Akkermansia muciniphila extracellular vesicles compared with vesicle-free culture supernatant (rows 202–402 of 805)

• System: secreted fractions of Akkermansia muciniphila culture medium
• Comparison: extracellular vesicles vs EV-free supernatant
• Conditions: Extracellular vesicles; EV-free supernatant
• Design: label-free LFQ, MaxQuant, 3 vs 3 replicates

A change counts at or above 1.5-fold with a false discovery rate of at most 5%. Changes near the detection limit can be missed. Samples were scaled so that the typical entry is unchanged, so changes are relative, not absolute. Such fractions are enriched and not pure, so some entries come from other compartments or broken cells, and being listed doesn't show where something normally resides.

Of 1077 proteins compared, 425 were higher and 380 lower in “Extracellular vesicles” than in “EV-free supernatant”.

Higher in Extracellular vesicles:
SHD1 domain-containing protein (Amuc_1423): 10×, 3/3 agree, q=1e-05; Lipoprotein (Amuc_0700): 10×, 3/3 agree, q=0.0005; MnmC-like methyltransferase domain-containing protein (Amuc_0693): 10×, 3/3 agree, q=0.0001; Glucose-1-phosphate thymidylyltransferase (Amuc_0208): 10×, 3/3 agree, q=5e-05; SAM-dependent methyltransferase (Amuc_2151): 9.6×, 3/3 agree, q=0.0007; ABC transporter related (Amuc_0335): 9.5×, 3/3 agree, q=0.0003; Squalene/phytoene synthase (Amuc_1464): 9.4×, 3/3 agree, q=0.0004; Uncharacterized protein (Amuc_1267): 9.3×, 3/3 agree, q=0.0003; GCN5-related N-acetyltransferase (Amuc_0373): 9.1×, 3/3 agree, q=5e-05; ABC transporter related (Amuc_1179): 9×, 3/3 agree, q=0.0001; Large ribosomal subunit protein uL16 (rplP): 9×, 3/3 agree, q=5e-05; ATP:guanido phosphotransferase (Amuc_0058): 8.9×, 3/3 agree, q=3e-05; Uncharacterized protein (Amuc_1731): 8.8×, 3/3 agree, q=0.0001; Helicase domain protein (Amuc_1519): 8.7×, 3/3 agree, q=0.0004; Beta-N-acetylhexosaminidase (Amuc_0369): 8.6×, 3/3 agree, q=0.0001; DNA primase (dnaG): 8.6×, 3/3 agree, q=0.0002; Peptidase M15C domain-containing protein (Amuc_1996): 8.6×, 3/3 agree, q=0.0002; Uncharacterized protein (Amuc_0520): 8.6×, 3/3 agree, q=0.0001; Sel1 domain protein repeat-containing protein (Amuc_1976): 8.6×, 3/3 agree, q=9e-05; SLA1 homology domain-containing protein (Amuc_0137): 8.5×, 3/3 agree, q=0.0001; DEAD/DEAH box helicase domain protein (Amuc_1575): 8.5×, 3/3 agree, q=0.0005; Uncharacterized protein (Amuc_1456): 8.3×, 3/3 agree, q=0.009; RNA methyltransferase, TrmH family, group 3 (Amuc_1080): 8.2×, 3/3 agree, q=7e-05; PS_pyruv_trans domain-containing protein (Amuc_2095): 8.1×, 3/3 agree, q=0.001; Replicative DNA helicase (Amuc_0427): 8.1×, 3/3 agree, q=0.0002; Large ribosomal subunit protein uL2 (rplB): 7.7×, 3/3 agree, q=0.0006; Cell shape-determining protein MreB (mreB): 7.5×, 3/3 agree, q=2e-05; ATPase AAA-2 domain protein (Amuc_0059): 7.5×, 3/3 agree, q=7e-05; Uncharacterized protein (Amuc_1274): 7.5×, 3/3 agree, q=2e-05.
Redoxin domain protein (Amuc_2173): 7.5×, 3/3 agree, q=0.0001; tRNA-specific 2-thiouridylase MnmA (mnmA): 7.5×, 3/3 agree, q=2e-05; Molecular chaperone (Amuc_1789): 7.5×, 3/3 agree, q=2e-05; Alanine racemase (Amuc_2011): 7.4×, 3/3 agree, q=1e-05; Outer membrane autotransporter barrel domain protein (Amuc_1722): 7.4×, 3/3 agree, q=0.0007; Glycosyl transferase group 1 (Amuc_1869): 7.4×, 3/3 agree, q=5e-05; Thioredoxin family protein (Amuc_0852): 7.4×, 3/3 agree, q=0.0003; Dihydrolipoamide acetyltransferase component of pyruvate dehydrogenase complex (Amuc_0885): 7.4×, 3/3 agree, q=0.0002; Transcription antitermination protein NusB (nusB): 7.3×, 3/3 agree, q=4e-05; ABC transporter related (Amuc_0996): 7.3×, 3/3 agree, q=0.0001; CN hydrolase domain-containing protein (Amuc_0158): 7.3×, 3/3 agree, q=3e-05; ABC transporter related (Amuc_0103): 7.3×, 3/3 agree, q=0.0001; Outer membrane autotransporter barrel domain protein (Amuc_1537): 7.3×, 3/3 agree, q=0.0001; TIGR01777 family protein (Amuc_1176): 7.2×, 3/3 agree, q=0.0001; Site-specific DNA-methyltransferase (cytosine-N(4)-specific) (Amuc_0325): 7.2×, 3/3 agree, q=0.0002; Elongation factor 4 (lepA): 7.1×, 3/3 agree, q=0.0005; Signal transduction histidine kinase, nitrogen specific, NtrB (Amuc_0311): 7.1×, 3/3 agree, q=0.002; Aminotransferase (Amuc_1771): 7.1×, 3/3 agree, q=3e-05; Cytidyltransferase-related domain protein (Amuc_1591): 7.1×, 3/3 agree, q=2e-05; UvrB/UvrC protein (Amuc_0605): 7.1×, 3/3 agree, q=0.0004; Uncharacterized protein (Amuc_1908): 6.9×, 3/3 agree, q=0.0003; DUF1573 domain-containing protein (Amuc_1824): 6.9×, 3/3 agree, q=0.003; DEAD/DEAH box helicase domain protein (Amuc_0452): 6.8×, 3/3 agree, q=5e-05; Acetylglutamate kinase (argB): 6.8×, 3/3 agree, q=2e-05; Release factor glutamine methyltransferase (prmC): 6.7×, 3/3 agree, q=0.001; Glycosyl transferase family 2 (Amuc_2081): 6.7×, 3/3 agree, q=0.0004; Phosphopantetheine adenylyltransferase (coaD): 6.7×, 3/3 agree, q=0.0003; Thymidylate kinase (tmk): 6.7×, 3/3 agree, q=0.0003; Uncharacterized protein (Amuc_1988): 6.7×, 3/3 agree, q=0.0008.
Putative sigma E regulatory protein, MucB/RseB (Amuc_1499): 6.5×, 3/3 agree, q=7e-05; Non-specific serine/threonine protein kinase (Amuc_1769): 6.5×, 3/3 agree, q=0.0005; Glycosyl transferase group 1 (Amuc_2084): 6.5×, 3/3 agree, q=0.0001; RNA polymerase, sigma-24 subunit, ECF subfamily (Amuc_1517): 6.5×, 3/3 agree, q=0.0002; 30S ribosomal protein S2 (rpsB): 6.5×, 3/3 agree, q=7e-05; Two component transcriptional regulator, winged helix family (Amuc_1110): 6.4×, 3/3 agree, q=7e-05; Aminoglycoside phosphotransferase (Amuc_0729): 6.4×, 3/3 agree, q=5e-05; Aminotransferase class I and II (Amuc_1487): 6.4×, 3/3 agree, q=0.001; ABC transporter related (Amuc_0679): 6.4×, 3/3 agree, q=0.0004; tRNA (guanine-N(1)-)-methyltransferase (trmD): 6.4×, 3/3 agree, q=0.0002; Peptide deformylase (def): 6.4×, 3/3 agree, q=7e-05; 1-deoxy-D-xylulose 5-phosphate reductoisomerase (dxr): 6.3×, 3/3 agree, q=0.0001; Lipoprotein (Amuc_0481): 6.3×, 3/3 agree, q=0.002; Putative ATP-binding protein (Amuc_0350): 6.3×, 3/3 agree, q=0.0001; Cobyrinic acid ac-diamide synthase (Amuc_0079): 6.2×, 3/3 agree, q=0.001; Uncharacterized protein (Amuc_1219): 6.2×, 3/3 agree, q=0.0002; Mg chelatase, subunit ChlI (Amuc_0788): 6.1×, 3/3 agree, q=0.002; Ribose-phosphate pyrophosphokinase (prs): 6.1×, 3/3 agree, q=4e-05; Polysaccharide export protein (Amuc_2077): 6×, 3/3 agree, q=0.001; Dihydroorotate dehydrogenase (quinone) (pyrD): 6×, 3/3 agree, q=0.001; Probable dual-specificity RNA methyltransferase RlmN (rlmN): 5.9×, 3/3 agree, q=0.0005; Uncharacterized protein (Amuc_1139): 5.9×, 3/3 agree, q=0.005; DNA mismatch repair protein MutS (mutS): 5.8×, 3/3 agree, q=9e-05; NADH-quinone oxidoreductase subunit D (nuoD): 5.7×, 3/3 agree, q=0.0003; RNP-1 like RNA-binding protein (Amuc_0967): 5.6×, 3/3 agree, q=0.0002; Holliday junction ATP-dependent DNA helicase RuvA (ruvA): 5.6×, 3/3 agree, q=4e-05; Methyltransferase type 11 (Amuc_0618): 5.6×, 3/3 agree, q=0.001; Pantothenate synthetase (panC): 5.5×, 3/3 agree, q=0.0007; 1-deoxy-D-xylulose-5-phosphate synthase (dxs): 5.4×, 3/3 agree, q=0.0004.
(R)-citramalate synthase (Amuc_2039): 5.4×, 3/3 agree, q=0.0003; GTPase Obg (obg): 5.3×, 3/3 agree, q=4e-05.

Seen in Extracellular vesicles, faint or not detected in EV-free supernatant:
ABC transporter related (Amuc_1445): 3/3 replicates; DUF2589 domain-containing protein (Amuc_1013): 3/3 replicates; Phosphate import ATP-binding protein PstB (pstB): 3/3 replicates; Lipid A deacylase LpxR family protein (Amuc_0823): 3/3 replicates; dTDP-4-dehydrorhamnose reductase (Amuc_1817): 3/3 replicates; Aminoglycoside phosphotransferase (Amuc_1699): 3/3 replicates; DUF58 domain-containing protein (Amuc_2120): 3/3 replicates; Cobalt ABC transporter, ATPase subunit (Amuc_1198): 3/3 replicates; ABC transporter related (Amuc_0672): 3/3 replicates; Fucosyltransferase C-terminal domain-containing protein (Amuc_0760): 3/3 replicates; Alginate export domain-containing protein (Amuc_0227): 3/3 replicates.
Protein serine/threonine phosphatase (Amuc_0797): 3/3 replicates; DUF4391 domain-containing protein (Amuc_1520): 3/3 replicates; Esterase/lipase-like protein (Amuc_0519): 3/3 replicates; RNA polymerase, sigma 54 subunit, RpoN (Amuc_0021): 3/3 replicates; AAA ATPase central domain protein (Amuc_1668): 3/3 replicates; Excinuclease ABC C subunit domain protein (Amuc_1237): 3/3 replicates; Polymer-forming cytoskeletal protein (Amuc_1453): 3/3 replicates; Uncharacterized protein (Amuc_1100): 3/3 replicates; Glycosyl transferase group 1 (Amuc_1077): 3/3 replicates; DUF5103 domain-containing protein (Amuc_0083): 3/3 replicates; ABC transporter related (Amuc_1760): 3/3 replicates.
Glycosyl transferase, family 31 (Amuc_1142): 3/3 replicates.

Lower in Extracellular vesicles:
3-methyl-2-oxobutanoate hydroxymethyltransferase (panB): 49×, 3/3 agree, q=7e-06; Exodeoxyribonuclease III (Amuc_0958): 49×, 2/2 agree, q=9e-06; Isoleucine--tRNA ligase (ileS): 48×, 3/3 agree, q=8e-07; 4-hydroxy-3-methylbut-2-en-1-yl diphosphate synthase (flavodoxin) (ispG): 47×, 3/3 agree, q=1e-05; Peptidase T (pepT): 47×, 2/2 agree, q=4e-06; NAD-dependent epimerase/dehydratase (Amuc_0029): 46×, 3/3 agree, q=5e-07; Outer membrane chaperone Skp (OmpH) (Amuc_0405): 45×, 3/3 agree, q=1e-05; Histidine--tRNA ligase (Amuc_1397): 45×, 3/3 agree, q=8e-07; Dihydroxy-acid dehydratase (ilvD): 43×, 3/3 agree, q=9e-07; YD repeat protein (Amuc_0735): 43×, 3/3 agree, q=3e-06; Alpha-glucan phosphorylase (Amuc_0235): 42×, 3/3 agree, q=1e-06; Cytidylate kinase (cmk): 42×, 3/3 agree, q=5e-06; 10 kDa chaperonin (groS): 41×, 3/3 agree, q=7e-06; 4-alpha-glucanotransferase (Amuc_1621): 41×, 3/3 agree, q=3e-06; 4-hydroxy-tetrahydrodipicolinate reductase (dapB): 40×, 3/3 agree, q=8e-07.
Mucin-associated surface protein (MASP) (Amuc_0866): 40×, 3/3 agree, q=3e-06; Glutamate--tRNA ligase (gltX): 39×, 3/3 agree, q=7e-07; Alanine--glyoxylate transaminase (Amuc_0703): 39×, 3/3 agree, q=8e-07; Adenylosuccinate lyase (Amuc_1941): 38×, 3/3 agree, q=9e-07; GGGtGRT protein (Amuc_1903): 38×, 3/3 agree, q=4e-05; Single-stranded DNA-binding protein (Amuc_1863): 38×, 3/3 agree, q=7e-06; Argininosuccinate synthase (argG): 37×, 3/3 agree, q=3e-07; Adenosylhomocysteinase (ahcY): 36×, 2/2 agree, q=0.0002; N5-carboxyaminoimidazole ribonucleotide mutase (purE): 36×, 2/2 agree, q=2e-05; N-acetylglucosamine-6-phosphate deacetylase (Amuc_0948): 35×, 3/3 agree, q=5e-07; Malate dehydrogenase (Oxaloacetate-decarboxylating) (NADP(+)) (Amuc_2106): 33×, 2/2 agree, q=6e-05; Polyribonucleotide nucleotidyltransferase (pnp): 33×, 3/3 agree, q=8e-07; Meso-diaminopimelate D-dehydrogenase (Amuc_0581): 31×, 3/3 agree, q=8e-07; Thioredoxin reductase (Amuc_1269): 31×, 3/3 agree, q=9e-07; Agmatine deiminase (Amuc_0117): 31×, 2/2 agree, q=5e-06.
L-fuculokinase (fucK): 30×, 3/3 agree, q=1e-06; PA14 domain-containing protein (Amuc_1342): 30×, 3/3 agree, q=6e-06; Glycosyl hydrolase family 109 protein 1 (Amuc_0017): 29×, 3/3 agree, q=2e-06; PA14 domain-containing protein (Amuc_1823): 29×, 3/3 agree, q=4e-05; 5-oxopent-3-ene-1,2,5-tricarboxylate decarboxylase (Amuc_0064): 29×, 3/3 agree, q=3e-06; Enolase (eno): 29×, 3/3 agree, q=3e-06; Glutamine amidotransferase class-II (Amuc_0458): 28×, 3/3 agree, q=8e-06; Peptidyl-prolyl cis-trans isomerase (Amuc_1282): 28×, 3/3 agree, q=3e-05; UTP--glucose-1-phosphate uridylyltransferase (Amuc_1741): 28×, 3/3 agree, q=3e-06; S-adenosylmethionine synthase (metK): 27×, 3/3 agree, q=7e-06; Threonine aldolase (Amuc_1162): 27×, 2/2 agree, q=6e-06; Peptide chain release factor 1 (prfA): 27×, 3/3 agree, q=9e-07; Methylmalonyl-CoA mutase, large subunit (Amuc_1983): 27×, 3/3 agree, q=6e-07; Pyridoxine 5'-phosphate synthase (pdxJ): 27×, 3/3 agree, q=4e-06; Uncharacterized protein (Amuc_0793): 26×, 3/3 agree, q=9e-06.
Phosphoribosyl-AMP cyclohydrolase (hisI): 25×, 3/3 agree, q=1e-06; NADH:flavin oxidoreductase/NADH oxidase (Amuc_1951): 25×, 3/3 agree, q=3e-06; Carboxymuconolactone decarboxylase (Amuc_1806): 24×, 3/3 agree, q=3e-05; Thioredoxin (Amuc_0691): 24×, 3/3 agree, q=2e-05; Delta-aminolevulinic acid dehydratase (Amuc_1730): 23×, 3/3 agree, q=5e-06; Putative signal transduction protein with EFhand domain (Amuc_0274): 22×, 3/3 agree, q=9e-06; Uncharacterized protein (Amuc_0362): 22×, 3/3 agree, q=5e-06; 3-oxoacyl-[acyl-carrier-protein] synthase 2 (Amuc_1327): 21×, 3/3 agree, q=1e-06; FeS assembly SUF system protein SufT (Amuc_1600): 21×, 3/3 agree, q=0.002; Uncharacterized protein (Amuc_1213): 20×, 3/3 agree, q=5e-05; Glyceraldehyde-3-phosphate dehydrogenase (Amuc_1417): 19×, 3/3 agree, q=4e-06; Oxidoreductase domain protein (Amuc_1216): 19×, 3/3 agree, q=3e-06; CinA-like protein (Amuc_0430): 19×, 3/3 agree, q=3e-06; Chorismate synthase (aroC): 19×, 3/3 agree, q=9e-06; Catalase (Amuc_2070): 18×, 3/3 agree, q=5e-06.
Acyl carrier protein (acpP): 18×, 3/3 agree, q=0.0005; Formate--tetrahydrofolate ligase (fhs): 18×, 3/3 agree, q=3e-06; DUF1015 domain-containing protein (Amuc_0704): 17×, 3/3 agree, q=2e-05; Glutamate dehydrogenase (Amuc_2051): 17×, 3/3 agree, q=0.0008; Ankyrin (Amuc_0418): 17×, 3/3 agree, q=3e-06; Beta-lactamase domain protein (Amuc_0238): 16×, 3/3 agree, q=7e-06; 6-phosphofructokinase (Amuc_0210): 16×, 3/3 agree, q=3e-06; NAD(P)H dehydrogenase (Quinone) (Amuc_1809): 15×, 2/2 agree, q=0.0001; 3-isopropylmalate dehydratase large subunit (leuC): 15×, 3/3 agree, q=5e-06; NADH dehydrogenase (Quinone) (Amuc_1612): 15×, 3/3 agree, q=5e-05; Arginine biosynthesis bifunctional protein ArgJ (argJ): 15×, 3/3 agree, q=6e-06; Lactase (Amuc_0824): 15×, 3/3 agree, q=7e-06; YlbF family regulator (Amuc_1588): 15×, 3/3 agree, q=1e-05; 3-phosphoshikimate 1-carboxyvinyltransferase (aroA): 15×, 3/3 agree, q=3e-05; Sulfatase (Amuc_1033): 14×, 3/3 agree, q=0.0004.
Threonine--tRNA ligase (thrS): 14×, 3/3 agree, q=2e-06; Triosephosphate isomerase (tpiA): 14×, 3/3 agree, q=5e-06; NADH dehydrogenase (Ubiquinone) 24 kDa subunit (Amuc_1613): 14×, 3/3 agree, q=1e-05; Malate dehydrogenase (mdh): 14×, 3/3 agree, q=7e-06; Glutamine--tRNA ligase (glnS): 14×, 3/3 agree, q=1e-05; ATP-dependent 6-phosphofructokinase (pfkA): 14×, 3/3 agree, q=3e-06; Aminopeptidase (Amuc_1280): 13×, 2/2 agree, q=7e-05; Sulfatase (Amuc_1074): 13×, 3/3 agree, q=3e-05; Aldo/keto reductase (Amuc_1807): 13×, 3/3 agree, q=3e-05; Carbamoyl phosphate synthase small chain (carA): 13×, 3/3 agree, q=4e-06; Quinolinate phosphoribosyltransferase [decarboxylating] (Amuc_1263): 13×, 3/3 agree, q=4e-05; PepSY_like domain-containing protein (Amuc_1409): 12×, 3/3 agree, q=6e-05; Dehydrogenase E1 component (Amuc_0887): 12×, 3/3 agree, q=6e-06; YicC family protein (Amuc_1488): 12×, 3/3 agree, q=0.0001.